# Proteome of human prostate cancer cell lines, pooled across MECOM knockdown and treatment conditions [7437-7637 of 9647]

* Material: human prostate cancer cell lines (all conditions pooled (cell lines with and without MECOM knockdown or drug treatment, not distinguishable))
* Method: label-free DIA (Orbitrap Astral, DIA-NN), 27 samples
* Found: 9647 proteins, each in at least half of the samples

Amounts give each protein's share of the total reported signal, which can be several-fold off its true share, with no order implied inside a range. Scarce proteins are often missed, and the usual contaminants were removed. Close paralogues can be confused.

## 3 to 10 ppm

| Gene | Protein id | Protein name |
| --- | --- | --- |
| A1CF | Q9NQ94 | APOBEC1 complementation factor |
| ABCA2 | Q9BZC7 | ATP-binding cassette sub-family A member 2 |
| ABRAXAS1 | Q6UWZ7 | BRCA1-A complex subunit Abraxas 1 |
| ACE | P12821 | Angiotensin-converting enzyme |
| ACTL8 | Q9H568 | Actin-like protein 8 |
| ADCK5 | Q3MIX3 | Uncharacterized aarF domain-containing protein kinase 5 |
| AKAP5 | P24588 | A-kinase anchor protein 5 |
| ANKRD44 | Q8N8A2 | Serine/threonine-protein phosphatase 6 regulatory ankyrin repeat subunit B |
| AP5Z1 | O43299 | AP-5 complex subunit zeta-1 |
| APBA3 | O96018 | Amyloid-beta A4 precursor protein-binding family A member 3 |
| APBB2 | Q92870 | Amyloid beta precursor protein binding family B member 2 |
| ARHGAP11A | Q6P4F7 | Rho GTPase-activating protein 11A |
| ARHGEF35 | A5YM69 | Rho guanine nucleotide exchange factor 35 |
| ARHGEF39 | Q8N4T4 | Rho guanine nucleotide exchange factor 39 |
| ARL14EP | Q8N8R7 | ARL14 effector protein |
| ARR3 | P36575 | Arrestin-C |
| ASTE1 | Q2TB18 | Single-strand DNA endonuclease ASTE1 |
| ATP11B | Q9Y2G3 | Phospholipid-transporting ATPase IF |
| ATP6V0A4 | Q9HBG4 | V-type proton ATPase 116 kDa subunit a 4 |
| ATP8A1 | Q9Y2Q0 | Phospholipid-transporting ATPase IA |
| ATP9B | O43861 | Probable phospholipid-transporting ATPase IIB |
| ATXN7 | O15265 | Ataxin-7 |
| BBS7 | Q8IWZ6 | BBSome complex member BBS7 |
| BCORL1 | Q5H9F3 | BCL-6 corepressor-like protein 1 |
| BICD1 | Q96G01 | Protein bicaudal D homolog 1 |
| BMAL1 | O00327 | Basic helix-loop-helix ARNT-like protein 1 |
| BOK | Q9UMX3 | Bcl-2-related ovarian killer protein |
| BRCA2 | P51587 | Breast cancer type 2 susceptibility protein |
| C1orf21 | Q9H246 | Uncharacterized protein C1orf21 |
| C2orf69 | Q8N8R5 | Mitochondrial protein C2orf69 |
| C4orf33 | Q8N1A6 | UPF0462 protein C4orf33 |
| C6orf163 | Q5TEZ5 | Uncharacterized protein C6orf163 |
| CACNB3 | P54284 | Voltage-dependent L-type calcium channel subunit beta-3 |
| CAMKMT | Q7Z624 | Calmodulin-lysine N-methyltransferase |
| CAPN5 | O15484 | Calpain-5 |
| CCDC144A | A2RUR9 | Coiled-coil domain-containing protein 144A |
| CCDC32 | Q9BV29 | Coiled-coil domain-containing protein 32 |
| CCDC77 | Q9BR77 | Coiled-coil domain-containing protein 77 |
| CDC25B | P30305 | M-phase inducer phosphatase 2 |
| CDC7 | O00311 | Cell division cycle 7-related protein kinase |
| CDK17 | Q00537 | Cyclin-dependent kinase 17 |
| CENPE | Q02224 | Centromere-associated protein E |
| CENPI | Q92674 | Centromere protein I |
| CENPL | Q8N0S6 | Centromere protein L |
| CEP20 | Q96NB1 | Centrosomal protein 20 |
| CEP350 | Q5VT06 | Centrosome-associated protein 350 |
| CNKSR1 | Q969H4 | Connector enhancer of kinase suppressor of ras 1 |
| CNTROB | Q8N137 | Centrobin |
| DENND5B | Q6ZUT9 | DENN domain-containing protein 5B |
| DEPDC1 | Q5TB30 | DEP domain-containing protein 1A |
| DHDDS | Q86SQ9 | Dehydrodolichyl diphosphate synthase complex subunit DHDDS |
| DHRSX | Q8N5I4 | Polyprenol dehydrogenase |
| DMXL1 | Q9Y485 | DmX-like protein 1 |
| DOP1A | Q5JWR5 | Protein DOP1A |
| DTNA | Q9Y4J8 | Dystrobrevin alpha |
| DTWD1 | Q8N5C7 | tRNA-uridine aminocarboxypropyltransferase 1 |
| EHD3 | Q9NZN3 | EH domain-containing protein 3 |
| EHF | Q9NZC4 | ETS homologous factor |
| EIF2AK3 | Q9NZJ5 | Eukaryotic translation initiation factor 2-alpha kinase 3 |
| ELAC1 | Q9H777 | Zinc phosphodiesterase ELAC protein 1 |
| ERO1B | Q86YB8 | ERO1-like protein beta |
| ERRFI1 | Q9UJM3 | ERBB receptor feedback inhibitor 1 |
| FABP6 | P51161 | Gastrotropin |
| FAM171B | Q6P995 | Protein FAM171B |
| FAM174B | Q3ZCQ3 | Membrane protein FAM174B |
| FAM199X | Q6PEV8 | Protein FAM199X |
| FAM234B | A2RU67 | Protein FAM234B |
| FHIP1A | Q05DH4 | FHF complex subunit HOOK-interacting protein 1A |
| FIZ1 | Q96SL8 | Flt3-interacting zinc finger protein 1 |
| GABPB1 | Q06547 | GA-binding protein subunit beta-1 |
| GDPD3 | Q7L5L3 | Lysophospholipase D GDPD3 |
| GLCCI1 | Q86VQ1 | Glucocorticoid-induced transcript 1 protein |
| GMPR | P36959 | GMP reductase 1 |
| GPAT3 | Q53EU6 | Glycerol-3-phosphate acyltransferase 3 |
| GPRC5C | Q9NQ84 | G-protein coupled receptor family C group 5 member C |
| GTF2IRD1 | Q9UHL9 | General transcription factor II-I repeat domain-containing protein 1 |
| HCFC2 | Q9Y5Z7 | Host cell factor 2 |
| HIGD2A | Q9BW72 | HIG1 domain family member 2A, mitochondrial |
| HIPK1 | Q86Z02 | Homeodomain-interacting protein kinase 1 |
| HOGA1 | Q86XE5 | 4-hydroxy-2-oxoglutarate aldolase, mitochondrial |
| HYKK | A2RU49 | Hydroxylysine kinase |
| IL1RAP | Q9NPH3 | Interleukin-1 receptor accessory protein |
| KCTD1 | Q719H9 | BTB/POZ domain-containing protein KCTD1 |
| KLHL18 | O94889 | Kelch-like protein 18 |
| KMT5A | Q9NQR1 | N-lysine methyltransferase KMT5A |
| KMT5B | Q4FZB7 | Histone-lysine N-methyltransferase KMT5B |
| LDAF1 | Q96B96 | Lipid droplet assembly factor 1 |
| LGALS3BP | Q08380 | Galectin-3-binding protein |
| LIPE | Q05469 | Hormone-sensitive lipase |
| LMBRD1 | Q9NUN5 | Lysosomal cobalamin transport escort protein LMBD1 |
| LMBRD2 | Q68DH5 | G-protein coupled receptor-associated protein LMBRD2 |
| LRR1 | Q96L50 | Leucine-rich repeat protein 1 |
| MALT1 | Q9UDY8 | Mucosa-associated lymphoid tissue lymphoma translocation protein 1 |
| MANSC1 | Q9H8J5 | MANSC domain-containing protein 1 |
| MAP3K6 | O95382 | Mitogen-activated protein kinase kinase kinase 6 |
| MDM1 | Q8TC05 | Nuclear protein MDM1 |
| MED7 | O43513 | Mediator of RNA polymerase II transcription subunit 7 |
| METTL25 | Q8N6Q8 | Probable methyltransferase-like protein 25 |
| MEX3A | A1L020 | RNA-binding protein MEX3A |
| MFAP3 | P55082 | Microfibril-associated glycoprotein 3 |
| MICALL2 | Q8IY33 | MICAL-like protein 2 |
| MLF1 | P58340 | Myeloid leukemia factor 1 |
| MLXIP | Q9HAP2 | MLX-interacting protein |
| MRTFA | Q969V6 | Myocardin-related transcription factor A |
| MTTP | P55157 | Microsomal triglyceride transfer protein large subunit |
| NAGPA | Q9UK23 | N-acetylglucosamine-1-phosphodiester alpha-N-acetylglucosaminidase |
| NARF | Q9UHQ1 | Nuclear prelamin A recognition factor |
| NDST1 | P52848 | Bifunctional heparan sulfate N-deacetylase/N-sulfotransferase 1 |
| NOCT | Q9UK39 | Nocturnin |
| NRDE2 | Q9H7Z3 | Nuclear exosome regulator NRDE2 |
| NSUN3 | Q9H649 | tRNA (cytosine(34)-C(5))-methyltransferase, mitochondrial |
| NTAQ1 | Q96HA8 | Protein N-terminal glutamine amidohydrolase |
| NUDT11 | Q96G61 | Diphosphoinositol polyphosphate phosphohydrolase 3-beta |
| PBLD | P30039 | Phenazine biosynthesis-like domain-containing protein |
| PCGF2 | P35227 | Polycomb group RING finger protein 2 |
| PCSK1N | Q9UHG2 | ProSAAS |
| PCTP | Q9UKL6 | Phosphatidylcholine transfer protein |
| PEAK1 | Q9H792 | Inactive tyrosine-protein kinase PEAK1 |
| PIGA | P37287 | Phosphatidylinositol N-acetylglucosaminyltransferase subunit A |
| PIGN | O95427 | GPI ethanolamine phosphate transferase 1 |
| PIK3C2B | O00750 | Phosphatidylinositol 4-phosphate 3-kinase C2 domain-containing subunit beta |
| PIK3R3 | Q92569 | Phosphatidylinositol 3-kinase regulatory subunit gamma |
| PLEKHJ1 | Q9NW61 | Pleckstrin homology domain-containing family J member 1 |
| PLEKHM2 | Q8IWE5 | Pleckstrin homology domain-containing family M member 2 |
| POGLUT3 | Q7Z4H8 | Protein O-glucosyltransferase 3 |
| PPP1R11 | O60927 | E3 ubiquitin-protein ligase PPP1R11 |
| PPP1R14C | Q8TAE6 | Protein phosphatase 1 regulatory subunit 14C |
| PRKCG | P05129 | Protein kinase C gamma type |
| PROS1 | P07225 | Vitamin K-dependent protein S |
| PROSER3 | Q2NL68 | Proline and serine-rich protein 3 |
| PRR3 | P79522 | Proline-rich protein 3 |
| R3HCC1L | Q7Z5L2 | Coiled-coil domain-containing protein R3HCC1L |
| RAB30 | Q15771 | Ras-related protein Rab-30 |
| RAP1GAP | P47736 | Rap1 GTPase-activating protein 1 |
| RBM41 | Q96IZ5 | RNA-binding protein 41 |
| RCCD1 | A6NED2 | RCC1 domain-containing protein 1 |
| RGS19 | P49795 | Regulator of G-protein signaling 19 |
| RGS3 | P49796 | Regulator of G-protein signaling 3 |
| RIN3 | Q8TB24 | Ras and Rab interactor 3 |
| RSAD1 | Q9HA92 | Radical S-adenosyl methionine domain-containing protein 1, mitochondrial |
| RTTN | Q86VV8 | Rotatin |
| RWDD2B | P57060 | RWD domain-containing protein 2B |
| S100A10 | P60903 | Protein S100-A10 |
| SACS | Q9NZJ4 | Sacsin |
| SCOC | Q9UIL1 | Short coiled-coil protein |
| SEMA4C | Q9C0C4 | Semaphorin-4C |
| SENP2 | Q9HC62 | Sentrin-specific protease 2 |
| SFT2D3 | Q587I9 | Vesicle transport protein SFT2C |
| SH2D3A | Q9BRG2 | SH2 domain-containing protein 3A |
| SHROOM1 | Q2M3G4 | Protein Shroom1 |
| SIDT2 | Q8NBJ9 | SID1 transmembrane family member 2 |
| SIRT7 | Q9NRC8 | NAD-dependent protein deacetylase sirtuin-7 |
| SLC35A1 | P78382 | CMP-sialic acid transporter |
| SLC6A8 | P48029 | Sodium- and chloride-dependent creatine transporter 1 |
| SLCO4A1 | Q96BD0 | Solute carrier organic anion transporter family member 4A1 |
| SMAD1 | Q15797 | Mothers against decapentaplegic homolog 1 |
| SMIM1 | B2RUZ4 | Small integral membrane protein 1 |
| SNX29 | Q8TEQ0 | Sorting nexin-29 |
| SPHK2 | Q9NRA0 | Sphingosine kinase 2 |
| SPIN2A/SPIN2B | Q99865 | Spindlin-2A |
| SRF | P11831 | Serum response factor |
| STARD3 | Q14849 | StAR-related lipid transfer protein 3 |
| STK11 | Q15831 | Serine/threonine-protein kinase STK11 |
| STRADA | Q7RTN6 | STE20-related kinase adapter protein alpha |
| TAF1A | Q15573 | TATA box-binding protein-associated factor RNA polymerase I subunit A |
| TANC2 | Q9HCD6 | Protein TANC2 |
| TBCCD1 | Q9NVR7 | TBCC domain-containing protein 1 |
| TBCK | Q8TEA7 | TBC domain-containing protein kinase-like protein |
| TCP11L2 | Q8N4U5 | T-complex protein 11-like protein 2 |
| TDRP | Q86YL5 | Testis development-related protein |
| TMEM120B | A0PK00 | Transmembrane protein 120B |
| TMEM128 | Q5BJH2 | Transmembrane protein 128 |
| TMEM222 | Q9H0R3 | Transmembrane protein 222 |
| TMEM231 | Q9H6L2 | Transmembrane protein 231 |
| TMEM59 | Q9BXS4 | Transmembrane protein 59 |
| TMOD1 | P28289 | Tropomodulin-1 |
| TP53 | P04637 | Cellular tumor antigen p53 |
| TSPAN1 | O60635 | Tetraspanin-1 |
| TTC12 | Q9H892 | Tetratricopeptide repeat protein 12 |
| TTC14 | Q96N46 | Tetratricopeptide repeat protein 14 |
| TTC9 | Q92623 | Tetratricopeptide repeat protein 9A |
| UBE2J2 | Q8N2K1 | Ubiquitin-conjugating enzyme E2 J2 |
| UBXN2B | Q14CS0 | UBX domain-containing protein 2B |
| USP38 | Q8NB14 | Ubiquitin carboxyl-terminal hydrolase 38 |
| ZC3H3 | Q8IXZ2 | Zinc finger CCCH domain-containing protein 3 |
| ZC4H2 | Q9NQZ6 | Zinc finger C4H2 domain-containing protein |
| ZMYM1 | Q5SVZ6 | Zinc finger MYM-type protein 1 |
| ZNF106 | Q9H2Y7 | Zinc finger protein 106 |
| ZNF446 | Q9NWS9 | Zinc finger protein 446 |
| ZNF518A | Q6AHZ1 | Zinc finger protein 518A |
| ZNF526 | Q8TF50 | Zinc finger protein 526 |
| ZNF580 | Q9UK33 | Zinc finger protein 580 |
| ZNF616 | Q08AN1 | Zinc finger protein 616 |
| ZNF646 | O15015 | Zinc finger protein 646 |
| ZNF672 | Q499Z4 | Zinc finger protein 672 |
| ZNF691 | Q5VV52 | Zinc finger protein 691 |
| ZNF771 | Q7L3S4 | Zinc finger protein 771 |
| ZNHIT1 | O43257 | Zinc finger HIT domain-containing protein 1 |
| ZNRF1 | Q8ND25 | E3 ubiquitin-protein ligase ZNRF1 |
| ZSCAN21 | Q9Y5A6 | Zinc finger and SCAN domain-containing protein 21 |
| ZSCAN22 | P10073 | Zinc finger and SCAN domain-containing protein 22 |